# Superkiller protein 3 (CTHT_0016910) in Chaetomium thermophilum [G0S2E1]

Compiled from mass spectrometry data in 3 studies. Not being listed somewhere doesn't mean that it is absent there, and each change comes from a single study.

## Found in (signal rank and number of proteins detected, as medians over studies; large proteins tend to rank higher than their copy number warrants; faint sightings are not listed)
* cultured cells  no. 1400 of 5000 (1 study)

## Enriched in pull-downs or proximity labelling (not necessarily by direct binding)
* Naa15 pull-down vs untagged wild-type control [IgG-Sepharose TAP pull-outs from mycelium of Chaetomium thermophilum]: 4.2x (n=3)
* SND3-TwinStrep/CCDC47-FLAG pull-down vs wild-type control pull-down, both in the ribosome-pellet fraction [ribosome-pellet fraction of anti-FLAG pull-downs from Chaetomium thermophilum membranes]: 2.1x (n=4)